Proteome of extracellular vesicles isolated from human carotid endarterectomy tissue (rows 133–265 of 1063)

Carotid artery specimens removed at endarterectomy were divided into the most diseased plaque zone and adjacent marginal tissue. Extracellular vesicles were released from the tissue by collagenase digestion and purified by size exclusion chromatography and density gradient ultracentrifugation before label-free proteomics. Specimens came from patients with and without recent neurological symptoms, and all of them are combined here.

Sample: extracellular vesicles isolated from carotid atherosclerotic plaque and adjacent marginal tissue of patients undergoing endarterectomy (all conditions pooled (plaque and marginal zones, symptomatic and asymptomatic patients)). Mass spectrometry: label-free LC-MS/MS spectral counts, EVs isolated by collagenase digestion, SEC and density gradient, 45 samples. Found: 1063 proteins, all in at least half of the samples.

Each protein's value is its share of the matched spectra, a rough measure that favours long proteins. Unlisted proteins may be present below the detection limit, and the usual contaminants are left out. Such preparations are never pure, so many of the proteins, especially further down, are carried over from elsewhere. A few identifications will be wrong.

FLOT2 [Q14254] — 1700 ppm, found in 43 of 45, known location: cell membrane and membrane
CD109 [Q6YHK3] — 1700 ppm, known location: cell membrane
PDCD6IP [Q8WUM4] — 1700 ppm, found in 44 of 45, known location: cytoplasm and cytosol
DPYSL3 [Q14195] — 1600 ppm, known location: cytoplasm and cell projection
BGN [P21810] — 1600 ppm, known location: secreted and extracellular space
EHD2 [Q9NZN4] — 1600 ppm, known location: cell membrane and membrane
FAP [Q12884] — 1600 ppm, found in 43 of 45, known location: cell surface and cell membrane
CKAP4 [Q07065] — 1600 ppm, found in 34 of 45, known location: endoplasmic reticulum and cell membrane
ITGAX [P20702] — 1600 ppm, found in 42 of 45, known location: membrane
ANXA7 [P20073] — 1600 ppm
FLOT1 [O75955] — 1600 ppm, found in 43 of 45, known location: cell membrane and endosome
PLXNB2 [O15031] — 1500 ppm, found in 41 of 45, known location: cell membrane
ATP2A2 [P16615] — 1500 ppm, found in 42 of 45, known location: endoplasmic reticulum and sarcoplasmic reticulum membrane
GNAQ [P50148] — 1500 ppm, found in 44 of 45, known location: cell membrane and Golgi
COL14A1 [Q05707] — 1500 ppm, found in 42 of 45, known location: secreted and extracellular space
SCARB2 [Q14108] — 1500 ppm, known location: lysosome
GNAS [P63092] — 1500 ppm, known location: cell membrane
HLA-DRA [P01903] — 1500 ppm, known location: cell membrane and endoplasmic reticulum
TMEM43 [Q9BTV4] — 1500 ppm, found in 43 of 45, known location: endoplasmic reticulum and nucleus
CD81 [P60033] — 1500 ppm, known location: cell membrane and basolateral cell membrane
CAVIN1 [Q6NZI2] — 1500 ppm, known location: membrane and caveola
PCYOX1 [Q9UHG3] — 1500 ppm, found in 44 of 45, known location: lysosome
LUM [P51884] — 1500 ppm, known location: secreted and extracellular space
GANAB [Q14697] — 1500 ppm, found in 43 of 45, known location: endoplasmic reticulum and Golgi
ITGAM [P11215] — 1500 ppm, found in 44 of 45, known location: cell membrane and membrane raft
TNC [P24821] — 1500 ppm, found in 39 of 45, known location: secreted and extracellular space
ALDOA [P04075] — 1500 ppm, known location: cytoplasm and myofibril
ANK1 [P16157] — 1500 ppm, found in 39 of 45, known location: cytoplasm and cytoskeleton
CALM1 [P0DP23] — 1400 ppm, known location: cytoplasm and cytoskeleton
PON1 [P27169] — 1400 ppm, known location: secreted and extracellular space
ITGB5 [P18084] — 1400 ppm, known location: cell membrane
ITGB3 [P05106] — 1400 ppm, known location: cell membrane and cell projection
TFRC [P02786] — 1400 ppm, found in 44 of 45, known location: cell membrane and melanosome
SERPINA3 [P01011] — 1400 ppm, known location: secreted
GDI2 [P50395] — 1400 ppm, known location: cytoplasm and membrane
FCGBP [Q9Y6R7] — 1400 ppm, found in 41 of 45, known location: secreted
LGALS1 [P09382] — 1400 ppm, known location: secreted and extracellular space
SDCBP [O00560] — 1400 ppm, known location: cell junction and focal adhesion
NID1 [P14543] — 1400 ppm, known location: secreted and extracellular space
TPI1 [P60174] — 1400 ppm, known location: cytoplasm
ORM1 [P02763] — 1300 ppm, known location: secreted
PDGFRB [P09619] — 1300 ppm, found in 42 of 45, known location: cell membrane and cytoplasmic vesicle
C6 [P13671] — 1300 ppm, known location: secreted and target cell membrane
ITIH1 [P19827] — 1300 ppm, known location: secreted
CFH [P08603] — 1300 ppm, known location: secreted
RPN2 [P04844] — 1300 ppm, found in 39 of 45, known location: endoplasmic reticulum
TGM2 [P21980] — 1300 ppm, known location: cytoplasm and cytosol
ADGRE5 [P48960] — 1300 ppm, known location: cell membrane and secreted
ENPP1 [P22413] — 1300 ppm, found in 43 of 45, known location: cell membrane and basolateral cell membrane
C7 [P10643] — 1300 ppm, known location: secreted and target cell membrane
PFN1 [P07737] — 1300 ppm, known location: cytoplasm and cytoskeleton
RAB7A [P51149] — 1300 ppm, known location: cytoplasmic vesicle and phagosome membrane
ATP5F1A [P25705] — 1200 ppm, known location: mitochondrion and cell membrane
CD9 [P21926] — 1200 ppm, known location: cell membrane and membrane
SLC3A2 [P08195] — 1200 ppm, found in 43 of 45, known location: apical cell membrane and cell membrane
TPM2 [P07951] — 1200 ppm, known location: cytoplasm and cytoskeleton
ANXA3 [P12429] — 1200 ppm, found in 41 of 45
DYNC1H1 [Q14204] — 1200 ppm, found in 41 of 45, known location: cytoplasm and cytoskeleton
ATP5F1B [P06576] — 1200 ppm, known location: mitochondrion
PYGB [P11216] — 1200 ppm, found in 43 of 45
ARHGAP1 [Q07960] — 1200 ppm, known location: cytoplasm
BASP1 [P80723] — 1200 ppm, known location: cell membrane and cell projection
TMED10 [P49755] — 1200 ppm, known location: endoplasmic reticulum and Golgi
IGHA1 [P01876] — 1200 ppm, known location: secreted and cell membrane
YWHAZ [P63104] — 1200 ppm, known location: cytoplasm and melanosome
HADHA [P40939] — 1200 ppm, found in 42 of 45, known location: mitochondrion
CLIC4 [Q9Y696] — 1200 ppm, found in 44 of 45, known location: cytoplasm and cytoskeleton
IGF2R [P11717] — 1200 ppm, found in 42 of 45, known location: Golgi and endosome membrane
PPIB [P23284] — 1200 ppm, found in 44 of 45, known location: virion and endoplasmic reticulum
CALU [O43852] — 1200 ppm, found in 43 of 45, known location: endoplasmic reticulum and Golgi
F2 [P00734] — 1200 ppm, known location: secreted and extracellular space
ITGA2B [P08514] — 1200 ppm, found in 40 of 45, known location: membrane
ADH1B [P00325] — 1200 ppm, known location: cytoplasm
PECAM1 [P16284] — 1200 ppm, known location: cell membrane and membrane raft
SRI [P30626] — 1100 ppm, known location: cytoplasm and sarcoplasmic reticulum membrane
GPI [P06744] — 1100 ppm, found in 44 of 45, known location: cytoplasm and secreted
TAGLN2 [P37802] — 1100 ppm
HAPLN1 [P10915] — 1100 ppm, found in 44 of 45, known location: secreted and extracellular space
CA1 [P00915] — 1100 ppm, known location: cytoplasm
HRAS [P01112] — 1100 ppm, known location: cell membrane and Golgi
CSPG4 [Q6UVK1] — 1100 ppm, found in 44 of 45, known location: cell membrane and apical cell membrane
EPHX1 [P07099] — 1100 ppm, found in 43 of 45, known location: microsome membrane and endoplasmic reticulum
DAG1 [Q14118] — 1100 ppm, known location: secreted and extracellular space
HLA-B [P01889] — 1100 ppm, known location: cell membrane and endoplasmic reticulum
APMAP [Q9HDC9] — 1100 ppm, found in 44 of 45, known location: membrane
SERPINC1 [P01008] — 1100 ppm, known location: secreted and extracellular space
ACAN [P16112] — 1100 ppm, known location: secreted and extracellular space
DPYSL2 [Q16555] — 1100 ppm, known location: cytoplasm and cytosol
SGCD [Q92629] — 1100 ppm, found in 43 of 45, known location: cell membrane and sarcolemma
PDIA4 [P13667] — 1100 ppm, found in 39 of 45, known location: endoplasmic reticulum and melanosome
S100A11 [P31949] — 1100 ppm, known location: cytoplasm and nucleus
EHD3 [Q9NZN3] — 1100 ppm, known location: recycling endosome membrane and cell membrane
ITGA5 [P08648] — 1100 ppm, known location: cell membrane and cell junction
APOD [P05090] — 1100 ppm, known location: secreted
C8A [P07357] — 1100 ppm, known location: secreted and target cell membrane
YWHAB [P31946] — 1000 ppm, known location: cytoplasm and melanosome
EEF2 [P13639] — 1000 ppm, known location: cytoplasm and nucleus
CAP1 [Q01518] — 1000 ppm, known location: cell membrane
F13A1 [P00488] — 1000 ppm, found in 44 of 45, known location: cytoplasm and secreted
CTSB [P07858] — 1000 ppm, known location: lysosome and melanosome
CD44 [P16070] — 1000 ppm, known location: cell membrane and cell projection
ITGA11 [Q9UKX5] — 1000 ppm, found in 38 of 45, known location: membrane
P0DOX8 – Immunoglobulin lambda-1 light chain — 1000 ppm, known location: secreted and cell membrane
GSTP1 [P09211] — 1000 ppm, known location: cytoplasm and mitochondrion
PLG [P00747] — 1000 ppm, known location: secreted
HLA-DRB1 [P01911] — 1000 ppm, known location: cell membrane and endoplasmic reticulum
SERPINE2 [P07093] — 1000 ppm, found in 44 of 45, known location: secreted and extracellular space
H2AC4/H2AC1 [P04908] — 1000 ppm, found in 44 of 45, known location: nucleus and chromosome
HPX [P02790] — 980 ppm, known location: secreted
P0DOX2 – Immunoglobulin alpha-2 heavy chain — 980 ppm, known location: secreted and cell membrane
ERP44 [Q9BS26] — 980 ppm, found in 43 of 45, known location: endoplasmic reticulum
HSP90AB1 [P08238] — 980 ppm, known location: cytoplasm and melanosome
CFL1 [P23528] — 980 ppm, known location: nucleus and cytoplasm
LMAN2 [Q12907] — 980 ppm, found in 44 of 45, known location: endoplasmic reticulum and Golgi
RAB5C [P51148] — 970 ppm, known location: cell membrane and early endosome membrane
AMBP [P02760] — 970 ppm, known location: secreted and endoplasmic reticulum
BCAM [P50895] — 960 ppm, found in 44 of 45, known location: cell membrane
A1BG [P04217] — 950 ppm, known location: secreted
FTH1 [P02794] — 950 ppm, known location: cytoplasm and lysosome
PRKCSH [P14314] — 940 ppm, found in 43 of 45, known location: endoplasmic reticulum
C4BPA [P04003] — 940 ppm, known location: secreted
AP2B1 [P63010] — 940 ppm, found in 43 of 45, known location: cell membrane and membrane
CAV1 [Q03135] — 940 ppm, known location: Golgi and cell membrane
ARF1 [P84077] — 940 ppm, known location: Golgi and synapse
ACTR3 [P61158] — 940 ppm, found in 44 of 45, known location: cytoplasm and cytoskeleton
FERMT2 [Q96AC1] — 930 ppm, known location: cytoplasm and cell cortex
PTGFRN [Q9P2B2] — 930 ppm, found in 42 of 45, known location: endoplasmic reticulum and Golgi
VCP [P55072] — 920 ppm, found in 44 of 45, known location: cytoplasm and cytosol
ILK [Q13418] — 920 ppm, known location: cell junction and focal adhesion
GPC4 [O75487] — 920 ppm, known location: cell membrane and secreted
C8G [P07360] — 910 ppm, known location: secreted and target cell membrane
HLA-A [P04439] — 910 ppm, known location: cell membrane and endoplasmic reticulum
ATP1B3 [P54709] — 910 ppm, known location: apical cell membrane and basolateral cell membrane